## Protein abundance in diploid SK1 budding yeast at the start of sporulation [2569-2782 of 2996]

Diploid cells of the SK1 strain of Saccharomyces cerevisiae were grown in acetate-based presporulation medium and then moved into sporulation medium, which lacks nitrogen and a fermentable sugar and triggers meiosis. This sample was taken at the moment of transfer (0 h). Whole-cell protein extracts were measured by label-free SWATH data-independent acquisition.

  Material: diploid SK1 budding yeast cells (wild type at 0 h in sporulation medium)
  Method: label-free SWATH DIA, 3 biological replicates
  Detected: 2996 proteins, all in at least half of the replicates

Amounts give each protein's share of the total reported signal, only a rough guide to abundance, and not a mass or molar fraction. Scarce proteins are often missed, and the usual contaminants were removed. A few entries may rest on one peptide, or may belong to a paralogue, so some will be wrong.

  BUD6 (Bud site selection protein 6)  6.1 ppm
  RAF1 (Trans-acting factor D)  6.1 ppm
  CLP1 (mRNA cleavage and polyadenylation factor CLP1)  6.1 ppm
  CWH43 (Protein CWH43)  6.1 ppm
  SUA7 (Transcription initiation factor IIB)  6.1 ppm
  VMA3 (V-type proton ATPase subunit c)  6.1 ppm
  PDR17 (Phosphatidylinositol transfer protein PDR17)  6 ppm
  YLR407W (Uncharacterized protein YLR407W)  6 ppm
  YBR126W-A (Uncharacterized protein YBR126W-A)  6 ppm
  MAK11 (Protein MAK11)  6 ppm
  MPC54 (Meiotic plaque component protein 54)  6 ppm
  GRX6 (Monothiol glutaredoxin-6)  6 ppm
  RPC17 (DNA-directed RNA polymerase III subunit RPC9)  6 ppm
  ERP4 (Protein ERP4)  6 ppm
  c("YER123W  6 ppm
  HOC1 (Putative glycosyltransferase HOC1)  6 ppm
  NGR1 (Negative growth regulatory protein NGR1)  5.9 ppm
  c("YCR081W  5.9 ppm
  COQ6 (Ubiquinone biosynthesis monooxygenase COQ6, mitochondrial)  5.9 ppm
  HSE1 (Class E vacuolar protein-sorting machinery protein HSE1)  5.9 ppm
  SPC19 (DASH complex subunit SPC19)  5.9 ppm
  YBR096W (Probable thioesterase YBR096W)  5.9 ppm
  MRPL31 (Large ribosomal subunit protein mL60)  5.9 ppm
  OST1 (Dolichyl-diphosphooligosaccharide--protein glycosyltransferase subunit 1)  5.9 ppm
  OXR1 (Oxidation resistance protein 1)  5.9 ppm
  ESL2/ECM5 (EST/SMG-like protein 2)  5.9 ppm
  BZZ1 (Protein BZZ1)  5.9 ppm
  IKS1 (Probable serine/threonine-protein kinase IKS1)  5.9 ppm
  NOC3 (Nucleolar complex-associated protein 3)  5.9 ppm
  MRX3 (MIOREX complex component 3)  5.9 ppm
  BXI1 (Bax inhibitor 1)  5.9 ppm
  TOM1 (E3 ubiquitin-protein ligase TOM1)  5.9 ppm
  TRM7 (tRNA (cytidine(32)/guanosine(34)-2'-O)-methyltransferase)  5.9 ppm
  PHO81 (Phosphate system positive regulatory protein PHO81)  5.9 ppm
  YLF2 (Obg-like ATPase homolog)  5.8 ppm
  PMT4 (Dolichyl-phosphate-mannose--protein mannosyltransferase 4)  5.8 ppm
  RFC4 (Replication factor C subunit 4)  5.8 ppm
  SWA2 (Auxilin-like clathrin uncoating factor SWA2)  5.8 ppm
  NUP157 (Nucleoporin NUP157)  5.8 ppm
  CAT8 (Regulatory protein CAT8)  5.8 ppm
  TFB5 (General transcription and DNA repair factor IIH subunit TFB5)  5.8 ppm
  DBP7 (ATP-dependent RNA helicase DBP7)  5.8 ppm
  YSC83 (UPF0744 protein YSC83)  5.8 ppm
  c("YKL043W  5.8 ppm
  YHL018W (Putative pterin-4-alpha-carbinolamine dehydratase)  5.7 ppm
  SED4 (Putative guanine nucleotide-exchange factor SED4)  5.7 ppm
  TFG2 (Transcription initiation factor IIF subunit beta)  5.7 ppm
  ECM15 (UPF0045 protein ECM15)  5.7 ppm
  YHR127W (Uncharacterized protein YHR127W)  5.7 ppm
  c("YGR243W  5.6 ppm
  c("YIR019C  5.6 ppm
  COX16 (Cytochrome c oxidase assembly protein COX16, mitochondrial)  5.6 ppm
  IMP2' (Sugar utilization regulatory protein IMP2)  5.6 ppm
  CDC23 (Anaphase-promoting complex subunit CDC23)  5.6 ppm
  YGR237C (Uncharacterized protein YGR237C)  5.6 ppm
  HUA1 (Proline-rich protein HUA1)  5.6 ppm
  GPI17 (GPI transamidase component GPI17)  5.6 ppm
  AGE2 (ADP-ribosylation factor GTPase-activating protein effector protein 2)  5.6 ppm
  NAT2 (Putative N-terminal acetyltransferase 2)  5.6 ppm
  RPN14 (26S proteasome regulatory subunit RPN14)  5.6 ppm
  NOT3 (General negative regulator of transcription subunit 3)  5.6 ppm
  UTP25 (U3 small nucleolar RNA-associated protein 25)  5.6 ppm
  QCR9 (Cytochrome b-c1 complex subunit 9, mitochondrial)  5.5 ppm
  PNS1 (Protein PNS1)  5.5 ppm
  THI80 (Thiamine pyrophosphokinase)  5.5 ppm
  YDR415C (Probable aminopeptidase YDR415C)  5.5 ppm
  MND1 (Meiotic nuclear division protein 1)  5.5 ppm
  YGR127W (Uncharacterized protein YGR127W)  5.5 ppm
  c("YBR068C  5.5 ppm
  ECM31 (3-methyl-2-oxobutanoate hydroxymethyltransferase)  5.4 ppm
  MTF2 (Mitochondrial translation factor 2)  5.4 ppm
  HSM3 (DNA mismatch repair protein HSM3)  5.4 ppm
  RCL1 (rRNA processing protein RCL1)  5.4 ppm
  ATG29 (Autophagy-related protein 29)  5.4 ppm
  UTP9 (U3 small nucleolar RNA-associated protein 9)  5.4 ppm
  MSW1 (Tryptophan--tRNA ligase, mitochondrial)  5.4 ppm
  SSF1 (Ribosome biogenesis protein SSF1)  5.4 ppm
  NCA2 (Nuclear control of ATPase protein 2)  5.4 ppm
  ATG40 (Autophagy-related protein 40)  5.3 ppm
  DMA1 (E3 ubiquitin-protein ligase DMA1)  5.3 ppm
  SCP1 (Transgelin)  5.3 ppm
  MLC2 (Myosin light chain 2)  5.3 ppm
  ESF1 (Pre-rRNA-processing protein ESF1)  5.3 ppm
  SOP4 (Protein SOP4)  5.3 ppm
  UME1 (Transcriptional regulatory protein UME1)  5.2 ppm
  TVP18 (Golgi apparatus membrane protein TVP18)  5.2 ppm
  HXT4 (Low-affinity glucose transporter HXT4)  5.2 ppm
  OSW2 (Outer spore wall protein 2)  5.2 ppm
  NUP82 (Nucleoporin NUP82)  5.2 ppm
  PER33 (Pore and endoplasmic reticulum protein of 33 kDa)  5.1 ppm
  SRL4 (Oxidoreductase-like protein SRL4)  5.1 ppm
  ENB1 (Siderophore iron transporter ENB1)  5.1 ppm
  MNN5 (Alpha-1,2-mannosyltransferase MNN5)  5.1 ppm
  COQ11 (MIOREX complex component 2)  5.1 ppm
  YIL077C (PUP1 protein homolog)  5.1 ppm
  RTR1 (RNA polymerase II subunit B1 CTD phosphatase RTR1)  5.1 ppm
  ERG24 (Delta(14)-sterol reductase ERG24)  5.1 ppm
  SNA2 (Protein SNA2)  5.1 ppm
  COQ2 (4-hydroxybenzoate polyprenyltransferase, mitochondrial)  5 ppm
  YHR122W (MIP18 family protein YHR122W)  4.9 ppm
  RRP45 (Exosome complex component RRP45)  4.9 ppm
  CPR7 (Peptidyl-prolyl cis-trans isomerase CYP7)  4.9 ppm
  BUD22 (Bud site selection protein 22)  4.9 ppm
  YBR241C (Probable metabolite transport protein YBR241C)  4.9 ppm
  c("YGL120C  4.9 ppm
  c("YGR127W  4.9 ppm
  EMA19 (Efficient mitochondria targeting-associated protein 19)  4.9 ppm
  GRH1 (GRASP65 homolog protein 1)  4.9 ppm
  YKL063C (Uncharacterized protein YKL063C)  4.9 ppm
  TYW1 (S-adenosyl-L-methionine-dependent tRNA 4-demethylwyosine synthase)  4.9 ppm
  ATG21 (Autophagy-related protein 21)  4.9 ppm
  YCR016W (Uncharacterized protein YCR016W)  4.8 ppm
  UTR1 (NAD(+) kinase)  4.8 ppm
  RPC82 (DNA-directed RNA polymerase III subunit RPC3)  4.8 ppm
  YDL186W (Uncharacterized protein YDL186W)  4.8 ppm
  RSN1 (Uncharacterized protein RSN1)  4.8 ppm
  PHA2 (Probable prephenate dehydratase)  4.8 ppm
  EXP1 (ER export of PMA1 protein 1)  4.8 ppm
  SRB7 (Mediator of RNA polymerase II transcription subunit 21)  4.8 ppm
  PXP2 (Peroxisomal protein 2)  4.7 ppm
  HAP2 (Transcriptional activator HAP2)  4.7 ppm
  TAH1 (TPR repeat-containing protein associated with Hsp90)  4.7 ppm
  WHI4 (Protein WHI4)  4.7 ppm
  VPS35 (Vacuolar protein sorting-associated protein 35)  4.7 ppm
  YMR124W (Uncharacterized protein YMR124W)  4.7 ppm
  SNF6 (Transcription regulatory protein SNF6)  4.7 ppm
  IES5 (Ino eighty subunit 5)  4.7 ppm
  SNU114 (Pre-mRNA-splicing factor SNU114)  4.7 ppm
  TGL4 (Triacylglycerol lipase 4)  4.6 ppm
  MRPL37 (Large ribosomal subunit protein mL54)  4.6 ppm
  LSM8 (LSM2-LSM8 complex subunit LSM8)  4.6 ppm
  YAP1801 (Clathrin coat assembly protein AP180A)  4.6 ppm
  CCM1 (Mitochondrial 15S rRNA processing factor CCM1)  4.6 ppm
  c("YOR227W  4.6 ppm
  VOA1 (V0 assembly protein 1)  4.6 ppm
  YCK1 (Casein kinase I homolog 1)  4.6 ppm
  VSB1 (Vacuolar basic amino acid transporter VSB1)  4.6 ppm
  RPC34 (DNA-directed RNA polymerase III subunit RPC6)  4.6 ppm
  YDL218W (Uncharacterized membrane protein YDL218W)  4.5 ppm
  SEC62 (Translocation protein SEC62)  4.5 ppm
  LIP5 (Lipoyl synthase, mitochondrial)  4.5 ppm
  TLG1 (t-SNARE affecting a late Golgi compartment protein 1)  4.5 ppm
  ROX3 (Mediator of RNA polymerase II transcription subunit 19)  4.5 ppm
  RMD9 (RNA-binding protein RMD9, mitochondrial)  4.4 ppm
  PEP12 (Syntaxin PEP12)  4.4 ppm
  RIO1 (Serine/threonine-protein kinase RIO1)  4.4 ppm
  RXT2 (Transcriptional regulatory protein RXT2)  4.4 ppm
  CIN2 (Tubulin-specific chaperone C)  4.4 ppm
  CSC1 (Calcium permeable stress-gated cation channel 1)  4.4 ppm
  YNL320W (Uncharacterized membrane protein YNL320W)  4.3 ppm
  GTB1 (Glucosidase 2 subunit beta)  4.3 ppm
  CYC7 (Cytochrome c isoform 2)  4.3 ppm
  TSC13 (Very-long-chain enoyl-CoA reductase)  4.3 ppm
  TUB4 (Tubulin gamma chain)  4.3 ppm
  SRC1 (Inner nuclear membrane protein SRC1)  4.2 ppm
  AIM36 (Altered inheritance of mitochondria protein 36, mitochondrial)  4.2 ppm
  POL31 (DNA polymerase delta small subunit)  4.2 ppm
  FIN1 (Filament protein FIN1)  4.2 ppm
  ALG2 (Alpha-1,3/1,6-mannosyltransferase ALG2)  4.2 ppm
  VID27 (Vacuolar import and degradation protein 27)  4.2 ppm
  TMA64 (Translation machinery-associated protein 64)  4.2 ppm
  DIM1 (Dimethyladenosine transferase)  4.2 ppm
  ROT2 (Glucosidase 2 subunit alpha)  4.2 ppm
  NCR1 (NPC intracellular sterol transporter 1-related protein 1)  4.1 ppm
  VAB2 (Biogenesis of lysosome-related organelles complex 1 subunit VAB2)  4.1 ppm
  PDS1 (Securin)  4.1 ppm
  FSH2 (Family of serine hydrolases 2)  4 ppm
  NYV1 (Vacuolar v-SNARE NYV1)  4 ppm
  YAP6 (AP-1-like transcription factor YAP6)  4 ppm
  NUP170 (Nucleoporin NUP170)  4 ppm
  YBR285W (Putative uncharacterized protein YBR285W)  4 ppm
  BUD13 (Pre-mRNA-splicing factor CWC26)  4 ppm
  CEM1 (3-oxoacyl-[acyl-carrier-protein] synthase homolog)  4 ppm
  DIP5 (Dicarboxylic amino acid permease)  4 ppm
  NPR1 (Nitrogen permease reactivator protein)  3.9 ppm
  CST9 (Chromosome stability protein 9)  3.9 ppm
  YCR101C (Uncharacterized protein YCR101C)  3.9 ppm
  IES3 (Ino eighty subunit 3)  3.9 ppm
  RPP1 (Ribonuclease P/MRP protein subunit RPP1)  3.9 ppm
  MTR10 (mRNA transport regulator MTR10)  3.9 ppm
  YCK3 (Casein kinase I homolog 3)  3.8 ppm
  SRX1 (Sulfiredoxin)  3.8 ppm
  ERJ5 (ER-localized J domain-containing protein 5)  3.8 ppm
  UTP30 (Ribosome biogenesis protein UTP30)  3.8 ppm
  OST5 (Dolichyl-diphosphooligosaccharide--protein glycosyltransferase subunit OST5)  3.8 ppm
  BET1 (Protein transport protein BET1)  3.8 ppm
  HXT14 (Hexose transporter HXT14)  3.8 ppm
  PXA1 (Peroxisomal long-chain fatty acid import protein 2)  3.8 ppm
  c("YDR107C  3.8 ppm
  c("YDR495C  3.8 ppm
  BNI5 (Bud neck protein 5)  3.7 ppm
  YDL114W (Uncharacterized oxidoreductase YDL114W)  3.7 ppm
  c("YGR010W  3.7 ppm
  IML2 (Inclusion body clearance protein IML2)  3.7 ppm
  KEX1 (Pheromone-processing carboxypeptidase KEX1)  3.7 ppm
  SCO2 (Protein SCO2, mitochondrial)  3.7 ppm
  DIF1 (Damage-regulated import facilitator 1)  3.7 ppm
  c("YDR505C  3.6 ppm
  YMR206W (Uncharacterized protein YMR206W)  3.6 ppm
  FLC3 (Putative flavin carrier protein 3)  3.6 ppm
  SSM4 (ERAD-associated E3 ubiquitin-protein ligase DOA10)  3.6 ppm
  c("YML111W  3.6 ppm
  RIX1 (Pre-rRNA-processing protein RIX1)  3.6 ppm
  RMR1 (Reduced meiotic recombination protein 1)  3.6 ppm
  TFA1 (Transcription initiation factor IIE subunit alpha)  3.6 ppm
  VMA22 (Vacuolar ATPase assembly protein VMA22)  3.5 ppm
  HPC2 (Histone promoter control protein 2)  3.5 ppm
  SPO1 (Putative meiotic phospholipase SPO1)  3.5 ppm
  SIP5 (Protein SIP5)  3.5 ppm
  COY1 (Protein CASP)  3.5 ppm
  RSC4 (Chromatin structure-remodeling complex subunit RSC4)  3.5 ppm
  CHS3 (Chitin synthase 3)  3.5 ppm
  ZRC1 (Vacuolar zinc transporter ZRC1)  3.5 ppm
  APT2 (Adenine phosphoribosyltransferase 2)  3.5 ppm